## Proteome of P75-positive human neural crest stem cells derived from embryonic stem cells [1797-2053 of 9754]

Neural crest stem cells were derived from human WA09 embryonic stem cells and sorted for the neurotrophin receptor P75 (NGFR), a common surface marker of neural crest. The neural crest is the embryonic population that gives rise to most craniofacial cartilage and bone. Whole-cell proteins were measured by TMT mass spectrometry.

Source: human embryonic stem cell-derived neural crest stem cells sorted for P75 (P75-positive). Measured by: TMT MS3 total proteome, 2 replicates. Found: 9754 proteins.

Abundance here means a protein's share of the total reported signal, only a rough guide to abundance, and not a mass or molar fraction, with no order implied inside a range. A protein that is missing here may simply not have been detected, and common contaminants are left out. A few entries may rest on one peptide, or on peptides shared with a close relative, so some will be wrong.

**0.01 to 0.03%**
AACS, Acetoacetyl-CoA synthetase
ABI2, Abl interactor 2
ACADM, Medium-chain specific acyl-CoA dehydrogenase, mitochondrial
ACAP2, Arf-GAP with coiled-coil, ANK repeat and PH domain-containing protein 2
ACO1, Cytoplasmic aconitate hydratase
ADAM10, Disintegrin and metalloproteinase domain-containing protein 10
ADAM17, Disintegrin and metalloproteinase domain-containing protein 17
AK3, GTP:AMP phosphotransferase AK3, mitochondrial
AKT1, RAC-alpha serine/threonine-protein kinase
ALCAM, CD166 antigen
AP3M1, AP-3 complex subunit mu-1
APP, Amyloid-beta precursor protein
ARFGAP3, ADP-ribosylation factor GTPase-activating protein 3
ARHGAP5, Rho GTPase-activating protein 5
ARSB, Arylsulfatase B
ASS1, Argininosuccinate synthase
ATF7IP, Activating transcription factor 7-interacting protein 1
ATOX1, Copper transport protein ATOX1
ATP6V1E1, V-type proton ATPase subunit E 1
B2M, Beta-2-microglobulin
B3GLCT, Beta-1,3-glucosyltransferase
BAIAP2, BAR/IMD domain-containing adapter protein 2
BIN1, Myc box-dependent-interacting protein 1
BIRC6, Dual E2 ubiquitin-conjugating enzyme/E3 ubiquitin-protein ligase BIRC6
BYSL, Bystin
C9orf78, Splicing factor C9orf78
CAB39, Calcium-binding protein 39
CAMK2B, Calcium/calmodulin-dependent protein kinase type II subunit beta
CASK, Peripheral plasma membrane protein CASK
CBFB, Core-binding factor subunit beta
CCDC88C, Protein Daple
CDC23, Cell division cycle protein 23 homolog
CDH6, Cadherin-6
CDK1, Cyclin-dependent kinase 1
CDK13, Cyclin-dependent kinase 13
CERT1, Ceramide transfer protein
CFAP100, Cilia- and flagella-associated protein 100
CHMP1A, Charged multivesicular body protein 1a
CLCC1, Chloride channel CLIC-like protein 1
COG5, Conserved oligomeric Golgi complex subunit 5
COL18A1, Collagen alpha-1(XVIII) chain
CORO1A, Coronin-1A
COX5B, Cytochrome c oxidase subunit 5B, mitochondrial
CPSF3, Cleavage and polyadenylation specificity factor subunit 3
CRNKL1, Crooked neck-like protein 1
CSRP2, Cysteine and glycine-rich protein 2
CSTB, Cystatin-B
CSTF2T, Cleavage stimulation factor subunit 2 tau variant
CTSA, Lysosomal protective protein
CUX1, Homeobox protein cut-like 1
CYB5B, Cytochrome b5 type B
CZIB, CXXC motif containing zinc binding protein
DAG1, Dystroglycan 1
DBT, Lipoamide acyltransferase component of branched-chain alpha-keto acid dehydrogenase complex, mitochondrial
DCAF1, DDB1- and CUL4-associated factor 1
DCTD, Deoxycytidylate deaminase
DHFR2, Dihydrofolate reductase 2, mitochondrial
DHX38, Pre-mRNA-splicing factor ATP-dependent RNA helicase PRP16
DLAT, Dihydrolipoyllysine-residue acetyltransferase component of pyruvate dehydrogenase complex, mitochondrial
DNAAF5, Dynein axonemal assembly factor 5
DNAJB6, DnaJ homolog subfamily B member 6
DNAJC17, DnaJ homolog subfamily C member 17
DNTTIP2, Deoxynucleotidyltransferase terminal-interacting protein 2
DYNLL1, Dynein light chain 1, cytoplasmic
EBNA1BP2, Probable rRNA-processing protein EBP2
EHMT1, Histone-lysine N-methyltransferase EHMT1
EIF2AK4, eIF-2-alpha kinase GCN2
EIF2B2, Translation initiation factor eIF2B subunit beta
EIF3F, Eukaryotic translation initiation factor 3 subunit F
EIF4E, Eukaryotic translation initiation factor 4E
ELOC, Elongin-C
EP400, E1A-binding protein p400
EPB41L1, Band 4.1-like protein 1
EXOC2, Exocyst complex component 2
EXOSC3, Exosome complex component RRP40
EXOSC7, Exosome complex component RRP42
FABP5, Fatty acid-binding protein 5
FAF2, FAS-associated factor 2
FAM136A, Protein FAM136A
FAM3C, Protein FAM3C
FANCI, Fanconi anemia group I protein
FDFT1, Squalene synthase
FKBP15, FK506-binding protein 15
FMNL3, Formin-like protein 3
FNBP1, Formin-binding protein 1
FTO, Alpha-ketoglutarate-dependent dioxygenase FTO
FUT11, GDP-fucose protein O-fucosyltransferase 4
GAA, Lysosomal alpha-glucosidase
GAK, Cyclin-G-associated kinase
GALM, Galactose mutarotase
GATD3, Glutamine amidotransferase-like class 1 domain-containing protein 3, mitochondrial
GLB1, Beta-galactosidase
GMFB, Glia maturation factor beta
GNG5, Guanine nucleotide-binding protein G(I)/G(S)/G(O) subunit gamma-5
GOLGA4, Golgin subfamily A member 4
GTF2B, Transcription initiation factor IIB
GTF3C2, General transcription factor 3C polypeptide 2
GTF3C5, General transcription factor 3C polypeptide 5
GYG2, Glycogenin-2
H6PD, GDH/6PGL endoplasmic bifunctional protein
HBS1L, HBS1-like protein
HDGFL3, Hepatoma-derived growth factor-related protein 3
HERC4, Probable E3 ubiquitin-protein ligase HERC4
HINT1, Adenosine 5'-monophosphoramidase HINT1
ILVBL, 2-hydroxyacyl-CoA lyase 2
INTS13, Integrator complex subunit 13
INTS4, Integrator complex subunit 4
IPO11, Importin-11
ITGA1, Integrin alpha-1
KIF15, Kinesin-like protein KIF15
KIF5C, Kinesin heavy chain isoform 5C
KNOP1, Lysine-rich nucleolar protein 1
KPNA4, Importin subunit alpha-3
LCMT1, Leucine carboxyl methyltransferase 1
LMO4, LIM domain transcription factor LMO4
LOXL2, Lysyl oxidase homolog 2
LRRC40, Leucine-rich repeat-containing protein 40
LZIC, Protein LZIC
LZTFL1, Leucine zipper transcription factor-like protein 1
MAD1L1, Mitotic spindle assembly checkpoint protein MAD1
MAP2K4, Dual specificity mitogen-activated protein kinase kinase 4
MBD3, Methyl-CpG-binding domain protein 3
MCTS1, Malignant T-cell-amplified sequence 1
MECP2, Methyl-CpG-binding protein 2
MFAP1, Microfibrillar-associated protein 1
MGMT, Methylated-DNA--protein-cysteine methyltransferase
MINK1, Misshapen-like kinase 1
MPST, 3-mercaptopyruvate sulfurtransferase
MRPL15, Large ribosomal subunit protein uL15m
MRPL37, Large ribosomal subunit protein mL37
MRPS27, Small ribosomal subunit protein mS27
MRPS7, Small ribosomal subunit protein uS7m
MRPS9, Small ribosomal subunit protein uS9m
MRTFB, Myocardin-related transcription factor B
MTX2, Metaxin-2
MVD, Diphosphomevalonate decarboxylase
MYEF2, Myelin expression factor 2
NAPA, Alpha-soluble NSF attachment protein
NCAPH, Condensin complex subunit 2
NCBP3, Nuclear cap-binding protein subunit 3
NDUFS2, NADH dehydrogenase [ubiquinone] iron-sulfur protein 2, mitochondrial
NEO1, Neogenin
NLRP2, NACHT, LRR and PYD domains-containing protein 2
NOVA1, RNA-binding protein Nova-1
NUDCD3, NudC domain-containing protein 3
NUF2, Kinetochore protein Nuf2
NUP85, Nuclear pore complex protein Nup85
ORC3, Origin recognition complex subunit 3
OXR1, Oxidation resistance protein 1
PAK3, Serine/threonine-protein kinase PAK 3
PAPSS2, Bifunctional 3'-phosphoadenosine 5'-phosphosulfate synthase 2
PBDC1, Protein PBDC1
PC, Pyruvate carboxylase, mitochondrial
PCCA, Propionyl-CoA carboxylase alpha chain, mitochondrial
PCID2, PCI domain-containing protein 2
PCK2, Phosphoenolpyruvate carboxykinase [GTP], mitochondrial
PDCD5, Programmed cell death protein 5
PELP1, Proline-, glutamic acid- and leucine-rich protein 1
PES1, Pescadillo homolog
PFKP, ATP-dependent 6-phosphofructokinase, platelet type
PGLS, 6-phosphogluconolactonase
PHC2, Polyhomeotic-like protein 2
PKLR, Pyruvate kinase PKLR
PKN2, Serine/threonine-protein kinase N2
PLPBP, Pyridoxal phosphate homeostasis protein
PML, Protein PML
POLR2C, DNA-directed RNA polymerase II subunit RPB3
PPCS, Phosphopantothenate--cysteine ligase
PPFIBP1, Liprin-beta-1
PPID, Peptidyl-prolyl cis-trans isomerase D
PPIH, Peptidyl-prolyl cis-trans isomerase H
PPM1B, Protein phosphatase 1B
PPP1R7, Protein phosphatase 1 regulatory subunit 7
PPP1R8, Nuclear inhibitor of protein phosphatase 1
PPP1R9B, Neurabin-2
PPP4R1, Serine/threonine-protein phosphatase 4 regulatory subunit 1
PRCC, Proline-rich protein PRCC
PRIM2, DNA primase large subunit
PRKRA, Interferon-inducible double-stranded RNA-dependent protein kinase activator A
PTCD3, Small ribosomal subunit protein mS39
PTGFRN, Prostaglandin F2 receptor negative regulator
PYCR1, Pyrroline-5-carboxylate reductase 1, mitochondrial
QRICH1, Transcriptional regulator QRICH1
RAB10, Ras-related protein Rab-10
RAB13, Ras-related protein Rab-13
RAB5C, Ras-related protein Rab-5C
RAD21, Double-strand-break repair protein rad21 homolog
RAD23B, UV excision repair protein RAD23 homolog B
RAP1GDS1, Rap1 GTPase-GDP dissociation stimulator 1
RAVER1, Ribonucleoprotein PTB-binding 1
RBM22, Pre-mRNA-splicing factor RBM22
RCOR2, REST corepressor 2
RCOR3, REST corepressor 3
RDH11, Retinol dehydrogenase 11
REEP5, Receptor expression-enhancing protein 5
RHOT2, Mitochondrial Rho GTPase 2
RIDA, 2-iminobutanoate/2-iminopropanoate deaminase
RPL23, Large ribosomal subunit protein uL14
RPL30, Large ribosomal subunit protein eL30
RPL36, Large ribosomal subunit protein eL36
RSU1, Ras suppressor protein 1
RTF2, Replication termination factor 2
S100A10, Protein S100-A10
SCAF11, Protein SCAF11
SCAI, Protein SCAI
SCYL2, SCY1-like protein 2
SDK2, Protein sidekick-2
SEPTIN5, Septin-5
SGPL1, Sphingosine-1-phosphate lyase 1
SH3GLB1, Endophilin-B1
SH3GLB2, Endophilin-B2
SKIC8, Superkiller complex protein 8
SLC16A1, Monocarboxylate transporter 1
SLC3A2, Amino acid transporter heavy chain SLC3A2
SMAP2, Stromal membrane-associated protein 2
SNRPA1, U2 small nuclear ribonucleoprotein A'
SNTB2, Beta-2-syntrophin
SNX3, Sorting nexin-3
SNX5, Sorting nexin-5
SORBS2, Sorbin and SH3 domain-containing protein 2
SPTLC1, Serine palmitoyltransferase 1
SRPK1, SRSF protein kinase 1
SRPK2, SRSF protein kinase 2
SRPRB, Signal recognition particle receptor subunit beta
SRRM1, Serine/arginine repetitive matrix protein 1
STAM, Signal transducing adapter molecule 1
STK3, Serine/threonine-protein kinase 3
SUDS3, Sin3 histone deacetylase corepressor complex component SDS3
TBRG4, FAST kinase domain-containing protein 4
TCF25, Ribosome quality control complex subunit TCF25
TFCP2, Alpha-globin transcription factor CP2
THYN1, Thymocyte nuclear protein 1
TIPRL, TIP41-like protein
TM9SF3, Transmembrane 9 superfamily member 3
TM9SF4, Transmembrane 9 superfamily member 4
TOMM40, Mitochondrial import receptor subunit TOM40 homolog
TRMT5, tRNA (guanine(37)-N(1))-methyltransferase
TSNAX, Translin-associated protein X
TTC28, Tetratricopeptide repeat protein 28
TUBA1C, Tubulin alpha-1C chain
TUBA4A, Tubulin alpha-4A chain
TUBB6, Tubulin beta-6 chain
TXNDC17, Thioredoxin domain-containing protein 17
UBE4A, Ubiquitin conjugation factor E4 A
UBXN7, UBX domain-containing protein 7
UHRF1, E3 ubiquitin-protein ligase UHRF1
VAC14, Protein VAC14 homolog
VPS18, Vacuolar protein sorting-associated protein 18 homolog
VPS36, Vacuolar protein-sorting-associated protein 36
WASF2, Actin-binding protein WASF2
WASH2P, WAS protein family homolog 2
WASHC5, WASH complex subunit 5
WDHD1, WD repeat and HMG-box DNA-binding protein 1
XPOT, Exportin-T
YTHDF2, YTH domain-containing family protein 2
ZCCHC3, Zinc finger CCHC domain-containing protein 3
ZMYM2, Zinc finger MYM-type protein 2